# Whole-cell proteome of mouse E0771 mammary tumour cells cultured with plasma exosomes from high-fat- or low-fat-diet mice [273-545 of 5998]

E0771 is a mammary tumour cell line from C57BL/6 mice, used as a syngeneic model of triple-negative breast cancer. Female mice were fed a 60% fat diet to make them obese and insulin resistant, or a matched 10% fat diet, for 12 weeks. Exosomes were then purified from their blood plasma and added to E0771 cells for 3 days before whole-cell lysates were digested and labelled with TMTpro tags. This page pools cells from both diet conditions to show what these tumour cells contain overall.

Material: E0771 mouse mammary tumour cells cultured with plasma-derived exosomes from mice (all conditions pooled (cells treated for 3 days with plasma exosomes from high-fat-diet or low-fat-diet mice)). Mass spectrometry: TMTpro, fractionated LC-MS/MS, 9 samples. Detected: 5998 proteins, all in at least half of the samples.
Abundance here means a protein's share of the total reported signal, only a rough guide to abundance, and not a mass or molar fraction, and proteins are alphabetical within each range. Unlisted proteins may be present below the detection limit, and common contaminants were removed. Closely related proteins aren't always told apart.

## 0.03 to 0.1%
* Abcf1 – ATP-binding cassette sub-family F member 1
* Abcf2 – ATP-binding cassette sub-family F member 2
* Acat1 – Acetyl-CoA acetyltransferase, mitochondrial
* Aco2 – Aconitate hydratase, mitochondrial
* Actr3 – Actin-related protein 3
* Adsl – Adenylosuccinate lyase
* Ahcyl1 – S-adenosylhomocysteine hydrolase-like protein 1
* Ahsa1 – Activator of 90 kDa heat shock protein ATPase homolog 1
* Aimp1 – Aminoacyl tRNA synthase complex-interacting multifunctional protein 1
* Ak2 – Adenylate kinase 2, mitochondrial
* Akap1 – A-kinase anchor protein 1, mitochondrial
* Akr1b1 – Aldo-keto reductase family 1 member B1
* Aldh18a1 – Delta-1-pyrroline-5-carboxylate synthase
* Anln – Anillin
* Apex1 – DNA repair nuclease/redox regulator APEX1
* Arhgef2 – Rho guanine nucleotide exchange factor 2
* Arpc3 – Actin-related protein 2/3 complex subunit 3
* Asns – Asparagine synthetase [glutamine-hydrolyzing]
* Atox1 – Copper transport protein ATOX1
* Atp5pd – ATP synthase peripheral stalk subunit d, mitochondrial
* Atp6v1a – V-type proton ATPase catalytic subunit A
* Atp6v1e1 – V-type proton ATPase subunit E 1
* Atrx – Transcriptional regulator ATRX
* Atxn2l – Ataxin-2-like protein
* Bcap31 – B-cell receptor-associated protein 31
* Bclaf1 – Bcl-2-associated transcription factor 1
* Bin1 – Myc box-dependent-interacting protein 1
* Birc6 – Dual E2 ubiquitin-conjugating enzyme/E3 ubiquitin-protein ligase BIRC6
* Cad – Multifunctional protein CAD
* Calu – Calumenin
* Cand1 – Cullin-associated NEDD8-dissociated protein 1
* Cap1 – Adenylyl cyclase-associated protein 1
* Capn2 – Calpain-2 catalytic subunit
* Cast – Calpastatin
* Cbx3 – Chromobox protein homolog 3
* Cct6a – T-complex protein 1 subunit zeta
* Cct7 – T-complex protein 1 subunit eta
* Cd2ap – CD2-associated protein
* Cdk1 – Cyclin-dependent kinase 1
* Cep55 – Centrosomal protein of 55 kDa
* Clic1 – Chloride intracellular channel protein 1
* Clip1 – CAP-Gly domain-containing linker protein 1
* Cnbp – CCHC-type zinc finger nucleic acid binding protein
* Copa – Coatomer subunit alpha
* Copb1 – Coatomer subunit beta
* Cops2 – COP9 signalosome complex subunit 2
* Coro1c – Coronin-1C
* Csde1 – Cold shock domain-containing protein E1
* Cse1l – Exportin-2
* Cstb – Cystatin-B
* Ctdnep1 – CTD nuclear envelope phosphatase 1
* Cttn – Src substrate cortactin
* Cul1 – Cullin-1
* Cyb5r3 – NADH-cytochrome b5 reductase 3
* Dbi – Acyl-CoA-binding protein
* Dctn1 – Dynactin subunit 1
* Ddx17 – Probable ATP-dependent RNA helicase DDX17
* Ddx46 – Probable ATP-dependent RNA helicase DDX46
* Dnajb1 – DnaJ homolog subfamily B member 1
* Dnmt1 – DNA (cytosine-5)-methyltransferase 1
* Eef1d – Elongation factor 1-delta
* Ehd1 – EH domain-containing protein 1
* Eif2s1 – Eukaryotic translation initiation factor 2 subunit 1
* Eif3a – Eukaryotic translation initiation factor 3 subunit A
* Eif3d – Eukaryotic translation initiation factor 3 subunit D
* Eif4b – Eukaryotic translation initiation factor 4B
* Eif4g2 – Eukaryotic translation initiation factor 4 gamma 2
* Eif4h – Eukaryotic translation initiation factor 4H
* Emd – Emerin
* Ezr – Ezrin
* Fau – Ubiquitin-like FUBI-ribosomal protein eS30 fusion protein
* Fdps – Farnesyl pyrophosphate synthase
* Fkbp1a – Peptidyl-prolyl cis-trans isomerase FKBP1A
* Fus – RNA-binding protein FUS
* G6pdx – Glucose-6-phosphate 1-dehydrogenase X
* Gatad2b – Transcriptional repressor p66-beta
* Gfm1 – Elongation factor G, mitochondrial
* Gmps – GMP synthase [glutamine-hydrolyzing]
* Gpd2 – Glycerol-3-phosphate dehydrogenase, mitochondrial
* Gpi – Glucose-6-phosphate isomerase
* Gsn – Gelsolin
* Gtpbp4 – GTP-binding protein 4
* H3c2 – Histone H3.2
* Heatr3 – HEAT repeat-containing protein 3
* Hectd1 – E3 ubiquitin-protein ligase HECTD1
* Hk1 – Hexokinase-1
* Hnrnpa0 – Heterogeneous nuclear ribonucleoprotein A0
* Hnrnpf – Heterogeneous nuclear ribonucleoprotein F
* Hnrnpl – Heterogeneous nuclear ribonucleoprotein L
* Hp1bp3 – Heterochromatin protein 1-binding protein 3
* Iap – IgE-binding protein
* Idh3a – Isocitrate dehydrogenase [NAD] subunit alpha, mitochondrial
* Igf2bp2 – Insulin-like growth factor 2 mRNA-binding protein 2
* Ilk – Scaffold protein ILK
* Impdh2 – Inosine-5'-monophosphate dehydrogenase 2
* Ipo9 – Importin-9
* Kars1 – Lysine--tRNA ligase
* Khsrp – Far upstream element-binding protein 2
* Kif15 – Kinesin-like protein KIF15
* Kif4 – Chromosome-associated kinesin KIF4
* Kif5b – Kinesin-1 heavy chain
* Larp1 – La-related protein 1
* Larp4 – La-related protein 4
* Lasp1 – LIM and SH3 domain protein 1
* Lrp1 – Prolow-density lipoprotein receptor-related protein 1
* Lrrfip1 – Leucine-rich repeat flightless-interacting protein 1
* Lyar – Cell growth-regulating nucleolar protein
* Mars1 – Methionine--tRNA ligase, cytoplasmic
* Mat2b – Methionine adenosyltransferase 2 subunit beta
* Matr3 – Matrin-3
* Mcm2 – DNA replication licensing factor MCM2
* Mcm3 – DNA replication licensing factor MCM3
* Mcm4 – DNA replication licensing factor MCM4
* Mcm6 – DNA replication licensing factor MCM6
* Metap2 – Methionine aminopeptidase 2
* Mia3 – Transport and Golgi organization protein 1 homolog
* Mki67 – Proliferation marker protein Ki-67
* Mtap – S-methyl-5'-thioadenosine phosphorylase
* Mthfd1 – C-1-tetrahydrofolate synthase, cytoplasmic
* Mthfd2 – Bifunctional methylenetetrahydrofolate dehydrogenase/cyclohydrolase, mitochondrial
* Mtpn – Myotrophin
* Mtrex – Exosome RNA helicase MTR4
* Myl12b/Myl9 – Myosin regulatory light chain 12B
* Naca – Nascent polypeptide-associated complex subunit alpha
* Nans – N-acetylneuraminate-9-phosphate synthase
* Nasp – Nuclear autoantigenic sperm protein
* Ndufa4 – Cytochrome c oxidase subunit NDUFA4
* Ndufaf2 – NADH dehydrogenase [ubiquinone] 1 alpha subcomplex assembly factor 2
* Nedd8 – Ubiquitin-like protein NEDD8
* Nolc1 – Nucleolar and coiled-body phosphoprotein 1
* Nono – Non-POU domain-containing octamer-binding protein
* Nop2 – 28S rRNA (cytosine-C(5))-methyltransferase
* Nop56 – Nucleolar protein 56
* Npepps – Puromycin-sensitive aminopeptidase
* Nsfl1c – NSFL1 cofactor p47
* Ogdh – 2-oxoglutarate dehydrogenase complex component E1
* Ola1 – Obg-like ATPase 1
* Pafah1b1 – Platelet-activating factor acetylhydrolase IB subunit beta
* Pck2 – Phosphoenolpyruvate carboxykinase [GTP], mitochondrial
* Pcna – Proliferating cell nuclear antigen
* Pdcd6ip – Programmed cell death 6-interacting protein
* Pdia6 – Protein disulfide-isomerase A6
* Pfas – Phosphoribosylformylglycinamidine synthase
* Pfdn5 – Prefoldin subunit 5
* Pfn1 – Profilin-1
* Pgd – 6-phosphogluconate dehydrogenase, decarboxylating
* Pitpna – Phosphatidylinositol transfer protein alpha isoform
* Pitrm1 – Presequence protease, mitochondrial
* Pls3 – Plastin-3
* Polr1a – DNA-directed RNA polymerase I subunit RPA1
* Polr1d – DNA-directed RNA polymerases I and III subunit RPAC2
* Polr2a – DNA-directed RNA polymerase II subunit RPB1
* Ppfibp1 – Liprin-beta-1
* Ppid – Peptidyl-prolyl cis-trans isomerase D
* Ppp1r10 – Serine/threonine-protein phosphatase 1 regulatory subunit 10
* Ppp1r12a – Protein phosphatase 1 regulatory subunit 12A
* Ppp4r2 – Serine/threonine-protein phosphatase 4 regulatory subunit 2
* Prdx1 – Peroxiredoxin-1
* Prkcsh – Glucosidase 2 subunit beta
* Prpf19 – Pre-mRNA-processing factor 19
* Prpf40a – Pre-mRNA-processing factor 40 homolog A
* Prrc2a – Protein PRRC2A
* Psap – Prosaposin
* Psat1 – Phosphoserine aminotransferase
* Psma1 – Proteasome subunit alpha type-1
* Psma2 – Proteasome subunit alpha type-2
* Psma6 – Proteasome subunit alpha type-6
* Psmc5 – 26S proteasome regulatory subunit 8
* Psmc6 – 26S proteasome regulatory subunit 10B
* Psmd1 – 26S proteasome non-ATPase regulatory subunit 1
* Psme1 – Proteasome activator complex subunit 1
* Puf60 – Poly(U)-binding-splicing factor PUF60
* Pum3 – Pumilio homolog 3
* Q9CWU4 – UPF0690 protein C1orf52 homolog
* Rab1b – Ras-related protein Rab-1B
* Rabgap1 – Rab GTPase-activating protein 1
* Rac1 – Ras-related C3 botulinum toxin substrate 1
* Rai14 – Ankycorbin
* Rbm14 – RNA-binding protein 14
* Rbm22 – Pre-mRNA-splicing factor RBM22
* Rbm25 – RNA-binding protein 25
* Rbm28 – RNA-binding protein 28
* Rbmxl1 – RNA binding motif protein, X-linked-like-1
* Rfc4 – Replication factor C subunit 4
* Rnf213 – E3 ubiquitin-protein ligase RNF213
* Rock2 – Rho-associated protein kinase 2
* Rpl12 – Large ribosomal subunit protein uL11
* Rpl14 – Large ribosomal subunit protein eL14
* Rpl15 – Large ribosomal subunit protein eL15
* Rpl18a – Large ribosomal subunit protein eL20
* Rpl19 – Large ribosomal subunit protein eL19
* Rpl27a – Large ribosomal subunit protein uL15
* Rpl28 – Large ribosomal subunit protein eL28
* Rpl32 – Large ribosomal subunit protein eL32
* Rpl35 – Large ribosomal subunit protein uL29
* Rplp0 – Large ribosomal subunit protein uL10
* Rps13 – Small ribosomal subunit protein uS15
* Rps15 – Small ribosomal subunit protein uS19
* Rps17 – Small ribosomal subunit protein eS17
* Rps18 – Small ribosomal subunit protein uS13
* Rps20 – Small ribosomal subunit protein uS10
* Rps25 – Small ribosomal subunit protein eS25
* Rps7 – Small ribosomal subunit protein eS7
* Rps8 – Small ribosomal subunit protein eS8
* Rpsa – Small ribosomal subunit protein uS2
* Rrp12 – RRP12-like protein
* Rtcb – RNA-splicing ligase RtcB homolog
* S100a10 – Protein S100-A10
* S100a11 – Protein S100-A11
* S100a6 – Protein S100-A6
* Sae1 – SUMO-activating enzyme subunit 1
* Septin9 – Septin-9
* Serpinb6 – Serpin B6
* Set – Protein SET
* Sfpq – Splicing factor, proline- and glutamine-rich
* Sgta – Small glutamine-rich tetratricopeptide repeat-containing protein alpha
* Sh3bgrl – Adapter Sh3bgrl
* Slc25a3 – Solute carrier family 25 member 3
* Slc39a7 – Zinc transporter SLC39A7
* Smarcc1 – SWI/SNF complex subunit SMARCC1
* Smarce1 – SWI/SNF-related matrix-associated actin-dependent regulator of chromatin subfamily E member 1
* Smc1a – Structural maintenance of chromosomes protein 1A
* Smc2 – Structural maintenance of chromosomes protein 2
* Snrnp70 – U1 small nuclear ribonucleoprotein 70 kDa
* Snrpb2 – U2 small nuclear ribonucleoprotein B''
* Snw1 – SNW domain-containing protein 1
* Spart – Spartin
* Spcs2 – Signal peptidase complex subunit 2
* Srrm2 – Serine/arginine repetitive matrix protein 2
* Srrt – Serrate RNA effector molecule homolog
* Stmn1 – Stathmin
* Strap – Serine-threonine kinase receptor-associated protein
* Sugt1 – Protein SGT1 homolog
* Sumo2 – Small ubiquitin-related modifier 2
* Supt16h – FACT complex subunit SPT16
* Supt6h – Transcription elongation factor SPT6
* Tars1 – Threonine--tRNA ligase 1, cytoplasmic
* Tcp1 – T-complex protein 1 subunit alpha
* Tjp1 – Tight junction protein 1
* Tma7 – Translation machinery-associated protein 7
* Tmsb10 – Thymosin beta-10
* Tomm70 – Mitochondrial import receptor subunit TOM70
* Tpm4 – Tropomyosin alpha-4 chain
* Tpp2 – Tripeptidyl-peptidase 2
* Tpt1 – Translationally-controlled tumor protein
* Tsr1 – Pre-rRNA-processing protein TSR1 homolog
* Tubb5 – Tubulin beta-5 chain
* Txn – Thioredoxin
* U2af1 – Splicing factor U2AF 35 kDa subunit
* U2surp – U2 snRNP-associated SURP motif-containing protein
* Ubap2 – Ubiquitin-associated protein 2
* Ube2m – NEDD8-conjugating enzyme Ubc12
* Ubfd1 – Ubiquitin domain-containing protein UBFD1
* Uchl5 – Ubiquitin carboxyl-terminal hydrolase isozyme L5
* Uggt1 – UDP-glucose:glycoprotein glucosyltransferase 1
* Uhrf1 – E3 ubiquitin-protein ligase UHRF1
* Umps – Uridine 5'-monophosphate synthase
* Upf1 – Regulator of nonsense transcripts 1
* Uso1 – General vesicular transport factor p115
* Usp10 – Ubiquitin carboxyl-terminal hydrolase 10
* Usp5 – Ubiquitin carboxyl-terminal hydrolase 5
* Usp7 – Ubiquitin carboxyl-terminal hydrolase 7
* Utp18 – U3 small nucleolar RNA-associated protein 18 homolog
* Vapa – Vesicle-associated membrane protein-associated protein A
* Vasp – Vasodilator-stimulated phosphoprotein
* Vdac1 – Non-selective voltage-gated ion channel VDAC1
* Vdac3 – Non-selective voltage-gated ion channel VDAC3
* Vps35 – Vacuolar protein sorting-associated protein 35
* Washc2 – WASH complex subunit 2
* Wdr5 – WD repeat-containing protein 5
* Ythdf3 – YTH domain-containing family protein 3
* Ywhae – 14-3-3 protein epsilon
* Znf638 – Zinc finger protein 638